Chlamydomonas reinhardtii CHLRE_09g417150v5 – Catalase

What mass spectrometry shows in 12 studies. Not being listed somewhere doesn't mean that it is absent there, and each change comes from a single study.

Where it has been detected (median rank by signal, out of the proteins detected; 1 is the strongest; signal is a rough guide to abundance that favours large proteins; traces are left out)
cultured cells: rank 210 of 2600 (11 studies, middle half 150 to 470)

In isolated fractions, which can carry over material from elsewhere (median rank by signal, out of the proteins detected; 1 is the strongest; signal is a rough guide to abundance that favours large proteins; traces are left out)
cultured cells, thylakoids: rank 230 of 2200 (1 study)

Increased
Chlamydomonas reinhardtii CC-4349 cells grown photoautotrophically; very low CO2 (24 h) vs high CO2, in wild type: 1.6x (n=6)